Bos taurus PFDN6 (Prefoldin subunit 6) [Q17Q89]

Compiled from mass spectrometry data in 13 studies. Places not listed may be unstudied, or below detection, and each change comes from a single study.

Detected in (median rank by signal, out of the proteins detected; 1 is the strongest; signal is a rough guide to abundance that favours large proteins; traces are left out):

• testis [#1000 of 4400 (1 study)]
• skeletal muscle [#600 of 940 (1 study)]
• submandibular gland [#1200 of 3100 (1 study)]
• 8-12 cell embryo [#880 of 1600 (1 study)]
• granulosa cells [#1500 of 4100 (1 study)]
• 4-6 cell embryo [#970 of 1600 (1 study)]
• corpus luteum [#1000 of 1700 (1 study)]
• embryo [#1100 of 1700 (1 study)]
• arcuate nucleus [#2000 of 4300 (1 study)]
• rumen epithelium [#1700 of 3000 (1 study)]
• MDBK cells (Bos taurus with Caprine alphaherpesvirus 1) [#1800 of 3100 (1 study)]
• MDBK cells [#1800 of 3100 (1 study)]
• anterior pituitary [#2500 of 3800 (1 study)]

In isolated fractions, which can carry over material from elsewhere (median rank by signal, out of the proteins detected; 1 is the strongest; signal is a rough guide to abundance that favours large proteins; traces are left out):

• oviduct, decellularized extracellular matrix [#250 of 2500 (1 study)]
• ovarian cortex, decellularized extracellular matrix [#350 of 1900 (1 study)]
• endometrium, decellularized extracellular matrix [#360 of 1900 (1 study)]
• ovarian medulla, decellularized extracellular matrix [#400 of 2200 (1 study)]

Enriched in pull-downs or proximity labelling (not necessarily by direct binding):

• anti-alpha4s pull-down vs OX8 control antibody pull-down — immunoprecipitates from bovine testis — 13× (n=4)